Danio rerio dhrs7 – Dehydrogenase/reductase (SDR family) member 7 [Q0P3U1]

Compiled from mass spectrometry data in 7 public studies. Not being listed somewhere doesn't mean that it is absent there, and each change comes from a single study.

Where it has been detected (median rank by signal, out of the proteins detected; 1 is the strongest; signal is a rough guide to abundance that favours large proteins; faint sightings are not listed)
- liver [no. 1000 of 5200 (1 study)]
- gastrointestinal tract [no. 980 of 1700 (1 study)]
- sperm [no. 2400 of 4700 (1 study)]
- PAC2 cells [no. 3200 of 6400 (1 study)]
- atrium [no. 3100 of 5300 (1 study)]
- ventricle [no. 3100 of 5000 (1 study)]
- larva [no. 3600 of 6000 (1 study)]
- larval trunk [no. 4300 of 6800 (1 study)]